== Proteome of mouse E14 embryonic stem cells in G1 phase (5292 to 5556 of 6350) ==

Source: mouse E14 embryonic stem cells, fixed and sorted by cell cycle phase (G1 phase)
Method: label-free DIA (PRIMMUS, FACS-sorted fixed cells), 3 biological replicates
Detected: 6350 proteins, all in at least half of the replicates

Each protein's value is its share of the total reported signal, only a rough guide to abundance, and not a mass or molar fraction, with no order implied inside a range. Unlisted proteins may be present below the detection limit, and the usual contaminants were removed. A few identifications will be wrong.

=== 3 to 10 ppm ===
Acbd5
Acp2
Adissp
Agpat3
Agpat4
Aida
Airim
Aktip
Aldh5a1
Alg3
Alkbh4
Angel2
Ap4e1
Apaf1
Apba3
Apc
Arhgap10
Arhgef10
Arid1b
Arpin
Arrdc1
Atf6
Atg101
Avl9
B4galnt3
Bcor
Becn1
Borcs5
Bphl
Braf
Camsap1
Casp6
Casp8ap2
Cbx4
Ccdc61
Ccdc91
Ccnyl1
Cdc25a
Cdyl
Cenpo
Cenpp
Cenpu
Cep170b
Cep95
Cers4
Cert1
Cfap298
Chm
Cib1
Clcn3
Clspn
Cnot6
Cnot7
Coq6
Coq7
Cox16
Cox20
Cr1l
Crcp
Csnk1g3
Ctdsp1
Ctnnal1
Ctsl
Cybc1
Dab2ip
Dctn6
Dcun1d3
Dhrs13
Dmd
Dnajc5
Dnd1
Dock11
Dym
Ece1
Ehbp1
Eid2
Elf2
Emc10
Enpp4
Ercc1
Etv6
Fam117b
Fam204a
Fam20b
Fam83h
Fbrs
Fbxo3
Fer
Fkbpl
Foxp1
Fry
Fsd1
Gas2l3
Gatc
Gk5
Gltp
Gmnn
Gnao1
Gnaq
Gne
Gorab
Gosr1
Gpat4
Gpatch2
Grcc10
Grhl2
Gtpbp8
H2bc1
Hunk
Ikbkg
Ing4
Ints15
Isca1
Itgb1bp1
Kansl2
Kbtbd4
Kdm6b
Kdm8
Khdc4
Kif21b
Kit
Klhl25
Lclat1
Lig4
Limk2
Lrch3
Lrp1
Lrrfip1
Lrsam1
Maco1
Mad2l2
Man1b1
Man2c1
Mastl
Mcm9
Mcrip2
Med13
Mipep
Mitd1
Mllt10
Mrm1
Mrpl51
Msra
Mtfr1
Mtmr14
Mto1
Mtrfr
Mtrr
Nek4
Nf1
Nsl1
Nt5e
Obsl1
Ormdl1
Otulin
Pan2
Pcif1
Pcmtd2
Pdss1
Pex16
Pfkfb2
Pgap1
Pheta1
Phf12
Pi4k2b
Pi4kb
Pkd2
Plekhm1
Pls1
Ppfia2
Ppm1d
Ppp1r11
Ppp3r1
Prcp
Prkag2
Prkra
Prph
Prr11
Ptpn21
Ptprk
Q80X32 (UPF0461 protein C5orf24 homolog)
Q9CYI0 (Protein Njmu-R1)
Qpctl
Rab31
Rabac1
Rad54b
Rbm15b
Rbp1
Rigi
Rlig1
Rmi1
Rpia
Rps6kb2
Rpusd3
Rsrc1
Rufy2
Satb1
Scd2
Sco2
Scrn3
Septin8
Setd6
Sfxn3
Shroom2
Slc23a2
Slc25a16
Slc30a1
Slc30a6
Slc9a1
Slc9a6
Slfn9
Smad5
Smc1b
Smyd4
Snx16
Snx9
Sp2
Sp3
Spin4
Stim1
Stk10
Stk3
Stxbp1
Sumf1
Sypl1
Szrd1
Tbpl1
Tecpr1
Tgm2
Tmem168
Tmem192
Tmem59
Tmem70
Tmf1
Togaram1
Tomm7
Tp53bp2
Tprkb
Trafd1
Trappc6a
Trim41
Trit1
Trps1
Tspan14
Ttc14
Ttc9c
Tube1
Ube2j2
Ubl3
Uck1
Unk
Usp33
Uvrag
Vps37a
Vps37c
Vwa8
Wdr13
Ybx2
Yif1a
Zfand2b
Zfand5
Znf263
Znf518a
Znf710
Zscan26